== Melanoma-associated antigen D2 (MAGED2), Homo sapiens (entries 1 to 237 of 951) ==

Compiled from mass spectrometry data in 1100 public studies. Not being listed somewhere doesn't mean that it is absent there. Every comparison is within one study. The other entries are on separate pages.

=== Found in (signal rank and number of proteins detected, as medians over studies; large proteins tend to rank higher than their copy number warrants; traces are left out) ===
mammary xenograft tumor (Homo sapiens with Mus musculus) — #160 of 8100 (1 study)
ERα-CALUX cells — #180 of 4700 (1 study)
osteosarcoma cells — #240 of 7100 (1 study)
WM239A cells — #240 of 7200 (1 study)
embryoid bodies — #270 of 7200 (1 study)
MCF7 and T47D cells — #270 of 7400 (1 study)
giant cell tumor of bone cells — #300 of 7000 (1 study)
SK-MEL-239 cells — #270 of 4700 (1 study)
CHME3 cells — #270 of 3800 (1 study)
NBL-S cells — #280 of 3900 (1 study)
RD cells (Homo sapiens with Enterovirus A71) — #260 of 2600 (1 study)
MD55A3 cells — #440 of 7700 (1 study)
iPSC-derived cardioids — #350 of 4600 (1 study)
K029A cells — #420 of 6600 (1 study)
lentoid bodies — #490 of 8700 (1 study)
naive pluripotent stem cells — #350 of 4300 (1 study)
osteoblasts — #450 of 7100 (1 study)
SK-MEL-28 cells — #450 of 7000 (2 studies, 310 to 590)
RCC4 cells — #480 of 6300 (1 study)
MCF7-TR cells — #220 of 1300 (1 study)
iPSC-derived dopaminergic neurons — #600 of 8800 (1 study)
U2OS cells — #470 of 5200 (18 studies, middle half 360 to 810)
MRC-5 cells (Homo sapiens with Simian adenovirus Y25 with Severe acute respiratory syndrome coronavirus 2) — #520 of 5900 (1 study)
trophectoderm-like cells — #630 of 8600 (1 study)
iPSC-derived neuronal cells — #600 of 7600 (1 study)
KCNR cells — #660 of 8700 (1 study)
MAST109 cells — #690 of 8700 (1 study)
MO3.13 cells — #300 of 1700 (4 studies, 100 to 510)
293T cells (Homo sapiens with Severe acute respiratory syndrome coronavirus 2) — #660 of 7600 (1 study)
A549-hACE2 cells — #620 of 6700 (1 study)
A549 cells (Homo sapiens with Simian adenovirus Y25 with Severe acute respiratory syndrome coronavirus 2) — #630 of 6400 (1 study)
ARPE-19 cells — #650 of 6600 (2 studies, 460 to 830)
Mast97 cells — #740 of 8700 (1 study)
kidney tubular epithelial cells — #770 of 9200 (1 study)
renal proximal tubular epithelial cells (Homo sapiens with BK polyomavirus) — #700 of 7500 (1 study)
A549-hACE2 cells (Homo sapiens with Severe acute respiratory syndrome coronavirus 2) — #670 of 6700 (1 study)
NLF cells — #490 of 3600 (1 study)
Ishikawa cells — #600 of 5400 (2 studies, 560 to 630)
renal proximal tubular epithelial cells — #710 of 7500 (1 study)
HCCLM3 cells — #630 of 5800 (1 study)
ABC-1 cells — #480 of 3300 (1 study)
HEK293A cells — #550 of 4400 (1 study)
1BR3-hTERT cells — #740 of 7400 (1 study)
KMS-34 cells — #590 of 4700 (1 study)
metastatic pancreatic ductal adenocarcinoma tumor — #730 of 7000 (1 study)
HFFF2 cells — #720 of 6700 (1 study)
GSC456 glioblastoma stem cells — #740 of 7000 (1 study)
LM2 cells — #780 of 7400 (1 study)
iPSC-derived endothelial cells — #750 of 6700 (1 study)
articular chondrocytes — #800 of 7200 (1 study)
Ewing sarcoma xenograft tumors (Homo sapiens with Mus musculus) — #700 of 5600 (1 study)
ovarian clear cell carcinoma cells — #750 of 6100 (1 study)
fibroblasts (Homo sapiens with Murine respirovirus) — #820 of 7300 (1 study)
brain organoids (Homo sapiens with Oropouche virus) — #700 of 5200 (1 study)
HFFF-TERT fibroblasts (Homo sapiens with human cytomegalovirus) — #740 of 5800 (1 study)
LNCaP AI cells — #800 of 6700 (1 study)
HK-2 cells (Homo sapiens with Severe acute respiratory syndrome coronavirus 2) — #640 of 4300 (1 study)
NCI-H1975 cells — #730 of 5500 (2 studies, 470 to 990)
T47D cells — #640 of 4300 (8 studies, middle half 410 to 990)
mesangial cells — #820 of 6800 (1 study)
blood outgrowth endothelial cells — #910 of 8300 (1 study)
nasal mucosa — #630 of 4000 (1 study)
HFFF2 cells (Homo sapiens with Human betaherpesvirus 5) — #830 of 6800 (1 study)
T-ALL cells — #870 of 7500 (1 study)
iPSC-derived midbrain progenitor cells — #820 of 6700 (1 study)
tumor — #800 of 6200 (1 study)
MNT-1 cells — #780 of 5800 (2 studies, 470 to 1100)
HFFF-TERT fibroblasts (Homo sapiens with Human betaherpesvirus 5) — #860 of 7000 (2 studies, 600 to 1100)
SH-SY5Y cells — #880 of 7300 (14 studies, middle half 470 to 1100)
QBI-293 cells — #860 of 7000 (1 study)
NT2-D1 cells — #720 of 4800 (1 study)
SK-MEL-147 cells — #930 of 8000 (1 study)
CHP-212 cells — #460 of 1900 (1 study)
BT-549 cells — #800 of 5900 (4 studies, 620 to 1300)
U1 cells (Homo sapiens with Human immunodeficiency virus 1) — #860 of 6400 (1 study)
MRC-5 cells — #740 of 4700 (2 studies, 560 to 920)
AC16 cells (Homo sapiens with Severe acute respiratory syndrome coronavirus 2) — #710 of 4400 (1 study)
SNU-475 cells — #350 of 1000 (1 study)
induced pluripotent stem cells — #900 of 7000 (20 studies, middle half 760 to 1400)
GAMG cells — #910 of 7000 (2 studies, 700 to 1100)
iPSC-derived cardiac cells — #900 of 6800 (1 study)
stem cell-derived cerebral organoids — #820 of 5600 (1 study)
HFFF-TERT fibroblasts — #920 of 6900 (2 studies, 670 to 1200)
cholangiocytes — #970 of 7500 (1 study)
MEL202 R625G-DEG cells — #1000 of 7900 (1 study)
SNU-423 cells — #930 of 6600 (1 study)
endothelial colony forming cells — #1000 of 8300 (1 study)
blood platelets — #580 of 2600 (4 studies, 340 to 850)
EA.hy926 cells — #1000 of 7900 (2 studies, 760 to 1300)
neural stem cells — #1100 of 8400 (2 studies, 890 to 1200)
BT-474 cells — #890 of 5800 (4 studies, 600 to 1700)
embryonic stem cells — #980 of 7100 (6 studies, 290 to 1900)
Ewing sarcoma cells — #1000 of 7300 (1 study)
cardiac endothelial cells — #1100 of 8400 (1 study)
DAOY cells — #930 of 5900 (2 studies, 720 to 1100)
aortic endothelial cells — #950 of 6100 (2 studies, 640 to 1300)
A673 cells — #930 of 5900 (2 studies, 920 to 950)
SK-N-SH cells (Homo sapiens with Severe acute respiratory syndrome coronavirus 2) — #830 of 4600 (1 study)
dermal microvascular endothelial cells — #1000 of 6700 (2 studies, 800 to 1200)
glioblastoma cells — #1000 of 6800 (4 studies, 720 to 1300)
H1299 cells — #1000 of 7300 (3 studies, 990 to 3300)
bone marrow mesenchymal stem cells — #920 of 5500 (2 studies, 420 to 1400)
SK-MEL-2 cells — #1000 of 6600 (1 study)
cultured adipocytes — #970 of 6000 (1 study)
telencephalic organoids — #970 of 5900 (1 study)
HFFF-TERT fibroblasts (Homo sapiens with Vaccinia virus) — #1100 of 6900 (2 studies, 690 to 1400)
LPS141 cells — #1000 of 6600 (1 study)
AC16 cells — #1000 of 6500 (2 studies, 900 to 1100)
IMR-32 cells — #720 of 3200 (1 study)
92-1 cells — #690 of 2900 (1 study)
LNCaP-abl cells — #560 of 1900 (1 study)
cancer cell lines — #1100 of 6900 (2 studies, 860 to 1300)
cancer-associated fibroblasts — #1100 of 6700 (2 studies, 680 to 1400)
lung endothelial cells — #1200 of 8500 (1 study)
MDA-MB-415 cells — #830 of 4000 (1 study)
kidney endothelial cells — #1200 of 8500 (1 study)
platelets — #750 of 3300 (6 studies, 470 to 1400)
liver endothelial cells — #1200 of 8400 (1 study)
451Lu cells — #820 of 4000 (1 study)
iPSC-derived astrocytes (Homo sapiens with JC polyomavirus) — #1100 of 7600 (1 study)
brain endothelial cells — #1200 of 8500 (1 study)
diffuse intrinsic pontine glioma cells — #680 of 2600 (1 study)
VL-17A cells — #1000 of 6100 (1 study)
soleus muscle — #1000 of 5800 (1 study)
NCH82 cells — #680 of 2600 (1 study)
cartilage chondrocytes — #750 of 3100 (1 study)
melanoma — #1200 of 7300 (3 studies, 540 to 2800)
Hs 578T cells — #1000 of 5600 (2 studies, 970 to 1100)
trophoblast stem cells — #900 of 4400 (1 study)
iPSC-derived retinal pigment epithelium — #1200 of 7600 (1 study)
iPSC-derived neural cells — #1200 of 8300 (1 study)
MDA-MB-231 cells — #940 of 4700 (35 studies, middle half 760 to 1500)
iPSC-derived podocytes — #800 of 3400 (1 study)
pleura — #1000 of 5500 (1 study)
fibroblasts (Homo sapiens with human cytomegalovirus) — #1100 of 6600 (1 study)
myoblasts (Homo sapiens with Zika virus) — #800 of 3300 (1 study)
differentiated neural progenitor cells — #1100 of 5900 (1 study)
urothelial cells (Homo sapiens with BK polyomavirus) — #1200 of 7500 (1 study)
NCI-H929 cells — #1300 of 8500 (1 study)
glioma stem cells — #1200 of 7000 (3 studies, 1100 to 1500)
stem cell-derived cardiomyocyte aggregates — #900 of 4000 (1 study)
H9 embryonic stem cells — #960 of 4600 (1 study)
Huh7 cells (Homo sapiens with SARS coronavirus) — #1100 of 6500 (1 study)
TT cells — #1300 of 8100 (1 study)
valve interstitial cells — #1300 of 7600 (1 study)
Huh7 cells (Homo sapiens with Severe acute respiratory syndrome coronavirus 2) — #1100 of 5900 (2 studies, 700 to 1500)
VCaP cells — #1100 of 6300 (2 studies, 410 to 1900)
iPSC-derived cardiomyocyte differentiation culture — #960 of 4400 (1 study)
pancreatic neuroendocrine neoplasm — #1200 of 7000 (1 study)
LM3 cells — #1100 of 5300 (1 study)
293T cells — #1100 of 5400 (2 studies, 670 to 1500)
iPSC-derived neurons — #1200 of 6800 (6 studies, 720 to 1700)
iPSC-derived cortical neurons — #1100 of 5500 (2 studies, 940 to 1200)
A-498 cells — #1300 of 7400 (1 study)
HMy2.C1R cells — #1300 of 7700 (1 study)
urothelial cells — #1300 of 7500 (1 study)
MDA-MB-468 cells — #1200 of 6200 (4 studies, 820 to 2400)
H1792 cells — #800 of 2900 (1 study)
Expi293F cells — #870 of 3400 (1 study)
SaOS-2 cells — #1100 of 5400 (2 studies, 480 to 1700)
BJ-5ta cells — #1200 of 6400 (1 study)
Caki-1 cells — #710 of 2200 (1 study)
iPSC-derived cardiomyocytes — #1000 of 4600 (8 studies, middle half 630 to 1300)
KBM-7 cells — #1300 of 7500 (1 study)
neural stem cell spheroids — #780 of 2600 (1 study)
pluripotent stem cell-derived neurons — #970 of 4100 (1 study)
HUVEC — #1200 of 6000 (7 studies, 860 to 2200)
HEK293T cells — #1100 of 5100 (44 studies, middle half 800 to 1500)
U251 cells — #1100 of 5400 (3 studies, 820 to 1400)
RD cells — #1400 of 7700 (2 studies, 1300 to 1400)
H441 cells — #1300 of 7600 (3 studies, 990 to 2100)
SW1990 cells — #1300 of 7000 (1 study)
HAP1 cells — #1300 of 7000 (12 studies, middle half 1200 to 1600)
ovarian carcinoma — #1000 of 4400 (1 study)
coronary artery smooth muscle cells — #940 of 3600 (2 studies, 860 to 1000)
KYSE-270 cells — #1400 of 8300 (1 study)
brain microvascular endothelial cells — #1100 of 4900 (5 studies, 870 to 1200)
TIG-3 cells — #1300 of 6700 (1 study)
A549 cells — #1200 of 6200 (28 studies, middle half 950 to 1600)
blood serum — #580 of 1300 (1 study)
Calu-3 cells (Homo sapiens with Severe acute respiratory syndrome coronavirus 2) — #1400 of 7400 (3 studies, 730 to 1800)
testis — #1200 of 5700 (1 study)
hESC-derived organoids — #1400 of 7200 (1 study)
ChiPS4 cells — #1000 of 3900 (1 study)
fibroblasts — #1300 of 6800 (5 studies, 830 to 2600)
iPSC-derived myoblasts — #1200 of 5700 (1 study)
MDA-MB-435 cells — #740 of 2000 (1 study)
endothelial cells — #1100 of 4300 (1 study)
bone marrow stromal stem cells — #1000 of 3700 (1 study)
astrocytes (Homo sapiens with Severe acute respiratory syndrome coronavirus 2) — #1200 of 5600 (1 study)
LN-229 cells — #880 of 2900 (1 study)
cerebral organoids — #1300 of 6100 (7 studies, 550 to 3400)
synovial membrane — #1400 of 7000 (1 study)
Huh7 cells (Homo sapiens with MERS coronavirus) — #1400 of 6900 (1 study)
lung microvascular endothelial cells — #1100 of 4600 (1 study)
nasal epithelium ALI culture — #1100 of 4300 (1 study)
UPMD2 cells — #930 of 3200 (1 study)
cervical squamous cell carcinoma cells — #1300 of 6300 (1 study)
NT2 cells — #1300 of 6100 (2 studies, 920 to 1700)
myoblasts — #860 of 2700 (2 studies)
Caco-2 cells (Homo sapiens with Severe acute respiratory syndrome coronavirus 2) — #1200 of 5100 (4 studies, 930 to 1900)
iPS cells — #980 of 3400 (5 studies, 750 to 1600)
BLM cells — #1500 of 7700 (1 study)
SK-N-SH cells (Homo sapiens with West Nile virus) — #960 of 3200 (1 study)
luminal progenitor cells — #1300 of 5800 (1 study)
pericytes — #1400 of 6500 (1 study)
breast tumor — #1100 of 3900 (6 studies, 740 to 1400)
SW620 cells — #1400 of 6500 (5 studies, 750 to 2400)
LX-2 cells — #1500 of 7300 (2 studies, 1300 to 1600)
prostate cancer cells — #1500 of 7100 (3 studies, 1300 to 2800)
RPE1 cells — #1100 of 3800 (4 studies, 210 to 1400)
PNT1A cells — #1300 of 5300 (1 study)
retinal pigment epithelium — #1500 of 7100 (1 study)
A549 cells (Homo sapiens with Influenza A virus) — #1500 of 7100 (4 studies, 780 to 2400)
aortic smooth muscle cells — #1300 of 5300 (1 study)
neuroepithelial stem cells — #1000 of 3200 (1 study)
astrocytes (Homo sapiens with Human immunodeficiency virus 1 with Severe acute respiratory syndrome coronavirus 2) — #1300 of 5600 (1 study)
pancreatic stellate cells — #1100 of 4200 (1 study)
HEL cells — #1300 of 5500 (1 study)
BT-20 cells — #1400 of 6000 (2 studies, 1100 to 1600)
fibroblasts (Homo sapiens with Human betaherpesvirus 5) — #1500 of 6900 (1 study)
SK-N-SH cells (Homo sapiens with Japanese encephalitis virus) — #1000 of 3200 (1 study)
SNU-C5 cells (Homo sapiens with Escherichia coli) — #1700 of 9100 (1 study)
SK-HEP-1 cells — #1100 of 3600 (1 study)
pancreatic cancer cells — #1400 of 6300 (3 studies, 1300 to 1700)
pericytes (Homo sapiens with Severe acute respiratory syndrome coronavirus 2) — #1400 of 6500 (1 study)
SW480 cells — #1500 of 6900 (7 studies, 400 to 2700)
cytotrophoblast progenitor cells — #970 of 2900 (1 study)
NALM-6 cells — #1600 of 8100 (1 study)
SK-N-SH cells — #1000 of 3300 (1 study)
cardiac microtissue — #1000 of 3300 (1 study)
kidney organoids — #1100 of 3800 (2 studies, 790 to 1500)
bone marrow mesenchymal stromal cells — #1400 of 5800 (1 study)
neural progenitor cells — #1500 of 7300 (3 studies, 990 to 2700)
medulloblastoma tumor — #1700 of 8300 (1 study)
A549 cells (Homo sapiens with Influenza B virus) — #1300 of 5300 (1 study)
SKOV3-IP1 cells — #1500 of 6300 (1 study)